RNMT (mRNA cap guanine-N7 methyltransferase), Sus scrofa

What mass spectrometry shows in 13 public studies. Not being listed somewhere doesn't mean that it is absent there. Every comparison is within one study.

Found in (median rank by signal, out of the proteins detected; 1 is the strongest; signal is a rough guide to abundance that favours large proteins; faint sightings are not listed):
- longissimus dorsi muscle  no. 1300 of 5100 (1 study)
- endometrium  no. 1700 of 5100 (1 study)
- pancreatic ductal organoids  no. 2300 of 8300 (1 study)
- pancreas  no. 2300 of 6500 (2 studies, 2200 to 2300)
- granulosa cells  no. 2100 of 4300 (1 study)
- cerebral cortex  no. 2300 of 4600 (1 study)
- lung  no. 2500 of 4600 (1 study)
- right atrium  no. 2700 of 5200 (1 study)
- stomach pylorus  no. 2100 of 3000 (1 study)
- left atrium  no. 2900 of 5200 (1 study)
- anterior pituitary cells  no. 3200 of 6400 (1 study)
- right ventricle  no. 3000 of 5000 (1 study)
- lung  no. 3300 of 6100 (1 study)
- left ventricle  no. 3000 of 5000 (1 study)
- liver  no. 3200 of 5600 (1 study)